# Oxalic acid

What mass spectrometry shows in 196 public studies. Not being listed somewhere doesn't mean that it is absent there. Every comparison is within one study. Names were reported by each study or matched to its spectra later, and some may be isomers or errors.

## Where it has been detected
• blood plasma (Homo sapiens) | 30 studies
• blood serum (Homo sapiens) | 16 studies
• blood serum (Mus musculus) | 16 studies
• liver (Mus musculus) | 11 studies
• feces (Homo sapiens) | 9 studies
• blood plasma (Mus musculus) | 9 studies
• urine (Homo sapiens) | 5 studies
• cultured cells (Escherichia coli) | 4 studies
• cecal contents (Mus musculus) | 4 studies
• feces (Mus musculus) | 4 studies
• cerebrospinal fluid (Homo sapiens) | 3 studies
• kidney (Mus musculus) | 3 studies
• skeletal muscle (Mus musculus) | 3 studies
• heart (Mus musculus) | 3 studies
• feces (microbial community with Homo sapiens) | 3 studies
• skeletal muscle (Bos taurus) | 2 studies
• head (Drosophila melanogaster) | 2 studies
• prostate cancer cell lines (Homo sapiens) | 2 studies
• stomach cancer cell lines (Homo sapiens) | 2 studies
• thyroid cancer cells (Homo sapiens) | 2 studies
• urinary tract cancer cells (Homo sapiens) | 2 studies
• liver (Homo sapiens) | 2 studies
• lung (Mus musculus) | 2 studies
• quadriceps muscle (Mus musculus) | 2 studies
• bone marrow-derived macrophages (Mus musculus) | 2 studies
• brain (Mus musculus) | 2 studies
• right ventricle (Rattus norvegicus) | 2 studies
• cultured cells (Acinetobacter johnsonii) | 1 study
• cultured cells (Acinetobacter radioresistens) | 1 study
• mature leaf (Amaranthus caudatus) | 1 study
• root (Amaranthus caudatus) | 1 study
• young leaf (Amaranthus caudatus) | 1 study
• leaf (Arabidopsis thaliana) | 1 study
• seedling shoots (Arabidopsis thaliana) | 1 study
• cultured cells (Auxenochlorella protothecoides) | 1 study
• edible part (Beta vulgaris) | 1 study
• blood serum (Bos indicus) | 1 study
• blood plasma (Bos taurus) | 1 study
• uterine fluid (Bos taurus) | 1 study
• cultured cells (Breviolum minutum) | 1 study
• L1 larva (Caenorhabditis elegans) | 1 study
• duodenum (Canis lupus familiaris) | 1 study
• ileum (Canis lupus familiaris) | 1 study
• colon (Canis lupus familiaris) | 1 study
• rectum (Canis lupus familiaris) | 1 study
• embryo (Danio rerio) | 1 study
• larva (Danio rerio) | 1 study
• brain (Danio rerio) | 1 study
• eye (Danio rerio) | 1 study
• fin (Danio rerio) | 1 study
• heart (Danio rerio) | 1 study
• intestine (Danio rerio) | 1 study
• liver (Danio rerio) | 1 study
• muscle (Danio rerio) | 1 study
• blood serum (Danio rerio) | 1 study
• whole body (Drosophila melanogaster) | 1 study
• larva (Duponchelia fovealis with Beauveria bassiana) | 1 study
• fruit (Eriobotrya japonica) | 1 study
• latex (Hevea brasiliensis) | 1 study
• autonomic ganglia cancer cell lines (Homo sapiens) | 1 study
• biliary tract cancer cell lines (Homo sapiens) | 1 study
• bone cancer cell lines (Homo sapiens) | 1 study
• breast cancer cell lines (Homo sapiens) | 1 study
• central nervous system cancer cell lines (Homo sapiens) | 1 study
• endometrium cancer cell lines (Homo sapiens) | 1 study
• haematopoietic and lymphoid cancer cell lines (Homo sapiens) | 1 study
• kidney cancer cell lines (Homo sapiens) | 1 study
• large intestine cancer cell lines (Homo sapiens) | 1 study
• liver cancer cell lines (Homo sapiens) | 1 study
• lung cancer cell lines (Homo sapiens) | 1 study
• esophagus cancer cell lines (Homo sapiens) | 1 study
• ovary cancer cell lines (Homo sapiens) | 1 study
• pancreas cancer cell lines (Homo sapiens) | 1 study
• pleura cancer cell lines (Homo sapiens) | 1 study
• salivary gland cancer cell lines (Homo sapiens) | 1 study
• skin cancer cell lines (Homo sapiens) | 1 study
• soft tissue cancer cell lines (Homo sapiens) | 1 study
• upper aerodigestive tract cancer cell lines (Homo sapiens) | 1 study
• pancreas (Homo sapiens) | 1 study
• breast (Homo sapiens) | 1 study
• MDA-MB-468 cells (Homo sapiens) | 1 study
• armpit skin surface (Homo sapiens) | 1 study
• induced neurons (Homo sapiens) | 1 study
• neuroblastoma cell lines (Homo sapiens) | 1 study
• osteosarcoma cell lines (Homo sapiens) | 1 study
• ovarian cancer cell lines (Homo sapiens) | 1 study
• pancreatic cancer cell lines (Homo sapiens) | 1 study
• soft tissue sarcoma cells (Homo sapiens) | 1 study
• upper aerodigestive cancer cells (Homo sapiens) | 1 study
• saliva (Homo sapiens) | 1 study
• blood serum (Homo sapiens with Plasmodium falciparum) | 1 study
• xenograft tumor (Homo sapiens with Mus musculus) | 1 study
• HOG cells (Homo sapiens) | 1 study
• thyroid (Homo sapiens) | 1 study
• hPSC-derived Schwann cells (Homo sapiens) | 1 study
• U2OS cells (Homo sapiens) | 1 study
• HEK293 cells (Homo sapiens) | 1 study
• blood (Homo sapiens) | 1 study
• HEK293T cells (Homo sapiens) | 1 study
• red blood cells (Homo sapiens) | 1 study
• red blood cells (Homo sapiens with Babesia divergens) | 1 study
• lymphoblastoid cell lines (Homo sapiens) | 1 study
• neural progenitor cells (Homo sapiens) | 1 study
• iPSC-derived forebrain neurons (Homo sapiens) | 1 study
• glioma stem cells (Homo sapiens) | 1 study
• seed (Lens culinaris) | 1 study
• brain (Mesocricetus auratus) | 1 study
• cultured cells (Microchloropsis gaditana) | 1 study
• blood plasma (Mirounga angustirostris) | 1 study
• bone marrow (Mus musculus) | 1 study
• hindbrain (Mus musculus) | 1 study
• cecal contents (Mus musculus with Clostridioides difficile) | 1 study
• soleus muscle (Mus musculus) | 1 study
• blood serum (Mus musculus with Pseudomonas aeruginosa) | 1 study
• CD8+ T cells (Mus musculus) | 1 study
• cecal contents (Mus musculus with Clostridium sporogenes) | 1 study
• feces (Mus musculus with Clostridium sporogenes) | 1 study
• urine (Mus musculus) | 1 study
• cecal contents (Mus musculus with Bacteroides thetaiotaomicron with Clostridium sporogenes with Escherichia coli) | 1 study
• cecal contents (Mus musculus with Bacteroides thetaiotaomicron with Clostridium sporogenes with Escherichia coli with Clostridioides difficile) | 1 study
• podocytes (Mus musculus) | 1 study
• cecum (Mus musculus with Escherichia coli) | 1 study
• cecum (Mus musculus) | 1 study
• Fh1fl/fl cells (Mus musculus) | 1 study
• Fh1-/- cells (Mus musculus) | 1 study
• heart ventricle (Mus musculus) | 1 study
• subcutaneous adipose tissue (Mus musculus) | 1 study
• dorsal root ganglion (Mus musculus) | 1 study
• colon mucosa (Mus musculus) | 1 study
• stomach contents (Mus musculus) | 1 study
• proximal small intestine contents (Mus musculus) | 1 study
• mid small intestine contents (Mus musculus) | 1 study
• distal small intestine contents (Mus musculus) | 1 study
• colon contents (Mus musculus) | 1 study
• feces (Mus musculus with Limosilactobacillus reuteri) | 1 study
• colon (Mus musculus) | 1 study
• cerebral cortex (Mus musculus) | 1 study
• gastrocnemius muscle (Mus musculus) | 1 study
• CD4+ T cells (Mus musculus) | 1 study
• whole plant (Oryza sativa) | 1 study
• rumen fluid (Ovis aries) | 1 study
• leaf (Panicum maximum) | 1 study
• fruit (Prunus armeniaca) | 1 study
• acorn (Quercus ilex) | 1 study
• leaf (Quercus ilex) | 1 study
• root (Quercus ilex) | 1 study
• duodenum (Rattus norvegicus) | 1 study
• ileum (Rattus norvegicus) | 1 study
• hippocampus (Rattus norvegicus) | 1 study
• lung (Rattus norvegicus) | 1 study
• right atrium (Rattus norvegicus) | 1 study
• blood plasma (Rattus norvegicus) | 1 study
• bone mesenchymal stem cells (Rattus norvegicus) | 1 study
• cultured cells (Saccharomyces cerevisiae) | 1 study
• cultured cells (Salmonella enterica) | 1 study
• adult female worms (Schistosoma mansoni) | 1 study
• seed (Solanum lycopersicum with Solanum pimpinellifolium) | 1 study
• edible part (Solanum tuberosum) | 1 study
• edible part (Spinacia oleracea) | 1 study
• feces (Sus scrofa) | 1 study
• feces (Sus scrofa with Escherichia coli) | 1 study
• cultured cells (Symbiodinium microadriaticum) | 1 study
• blood plasma (Tamiasciurus hudsonicus) | 1 study
• cultured cells (Trypanosoma brucei brucei) | 1 study
• shoot (Zea mays) | 1 study
• oceanic water column (microbial community) | 1 study

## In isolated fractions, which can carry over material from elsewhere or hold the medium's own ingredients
• cultured cells, culture medium (Acinetobacter johnsonii) | 1 study
• cultured cells, culture medium (Acinetobacter radioresistens) | 1 study
• leaf, apoplastic fluid (Arabidopsis thaliana) | 1 study
• cultured cells, culture medium (Escherichia coli) | 1 study
• culture medium (Homo sapiens) | 1 study
• CAR-T cells, culture medium (Homo sapiens) | 1 study
• erythrocyte culture medium, culture medium (Homo sapiens) | 1 study
• erythrocyte culture medium, culture medium (Homo sapiens with Babesia divergens) | 1 study
• skeletal muscle, mitochondrial matrix (Mus musculus) | 1 study
• skeletal muscle, extramitochondrial buffer (Mus musculus) | 1 study
• skeletal muscle, mitochondria (Mus musculus) | 1 study
• cultured cells, culture medium (Veillonella parvula) | 1 study
• feces, extracellular vesicles (microbial community with Homo sapiens) | 1 study

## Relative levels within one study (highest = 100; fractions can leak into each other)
• Quercus ilex: acorn 100, leaf 74, root 25

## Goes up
• cows with metritis vs cows without metritis, at metritis diagnosis [blood plasma of Holstein dairy cows]: 2x (n=52)
• 16 h fast vs fed, wild type [serum of 15-month-old male mice]: 2.4x (n=6)
• 16 h fast vs fed, SIRT1 overexpression [serum of 15-month-old male mice]: 2x (n=7)
• 3 h recovery after race walk vs before race walk [serum of male student race-walking athletes]: 1.5x (n=19)
• 22 h after race walk vs before race walk [serum of male student race-walking athletes]: 1.8x (n=19)
• G6pd knockout vs G6pd control [activated splenic naive CD8+ T cells from male C57BL/6J mice, cultured with anti-CD3, anti-CD28 and IL-2 for 24 h]: 5.5x (n=3)
• 30 h after C. difficile challenge vs before challenge [cecal content of cefoperazone-treated adult C57BL/6 mice]: 5.2x (n=7)
• amoxicillin vs vehicle [luminal contents of the cecum of C57BL/6 mice]: 2x (n=6)
• 0.1% Kleenol 30 vs untreated [cell-free culture broth of Acinetobacter johnsonii 2P08AA grown in 0.2x M9 medium with 25 µM Fe and ethanol]: 6.1x (n=3)
• colorectal cancer vs healthy control [extracellular vesicles isolated from stool of adults]: 2.5x (n=36)
• exclusive enteral nutrition diet vs omnivore diet [stool of healthy adult volunteers]: 2x (n=10)
• age 24 months vs birth [feces of infants and young children]: 3x (n=40)
• CSF1-Fc vs saline, both after 24 h fast [liver of adult male C57BL/6J mice]: 1.7x (n=4)
• 4-day vegetarian diet vs habitual omnivorous diet [urine of healthy omnivorous adult women]: 1.9x (n=35)

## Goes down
• GHR knockout vs wild type [plasma of fasted young adult male mice of the global GHR knockout line]: 2.2x (n=6)
• Plasmodium falciparum malaria vs before infection [serum of children]: 3.9x (n=99)
• Plasmodium falciparum infection vs non-infected [serum of children from Burkina Faso]: 2.1x (n=53)
• STZ plus high-fat diet (STAM) vs control at 4 weeks of age [serum of male C57BL/6 STAM-model mice at 4 weeks of age]: 2x (n=5)
• STZ plus high-fat diet (STAM) vs control at 7 weeks of age [serum of male C57BL/6 STAM-model mice at 7 weeks of age]: 2.2x (n=5)
• LPS + IFN-gamma (18 h) vs untreated, in wild-type cells [bone marrow-derived macrophages from mice]: 2.4x (n=4)
• vancomycin vs placebo, both on high-fat diet [cecal contents of 129S1/SvImJ mice]: 2.9x (n=4)
• vancomycin vs placebo, both on high-fat diet [cecal contents of C57BL/6J mice]: 2.1x (n=4)
• ccpA mutant vs wild type, 3 h [Staphylococcus aureus UAMS-1 cells grown in TSB with 14 mM glucose]: 2.3x (n=3)
• bupropion vs no drug, both in 30 mM glucose [Schwann cells derived from human pluripotent stem cells]: 1.7x (n=4)
• elevated temperature (+2 C) vs ambient temperature, 30 days [leaves of field-grown Panicum maximum plants]: 6.2x (n=4)
• elevated temperature (+2 C) vs ambient temperature, 50 days [leaves of field-grown Panicum maximum plants]: 2.7x (n=4)
• zinc sulfate (300 µmol/L, 1 week) vs untreated [roots of hydroponically grown Amaranthus caudatus plants]: 9.2x (n=3)
• PXO99 lacking raxST infection vs mock, in plants with Xa21 [rice Oryza sativa Japonica cultivar Taipei 309 plants carrying the Xa21 transgene]: 13x (n=6)

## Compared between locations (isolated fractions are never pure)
• root vs leaf [Quercus ilex]: 3.7x lower (n=3)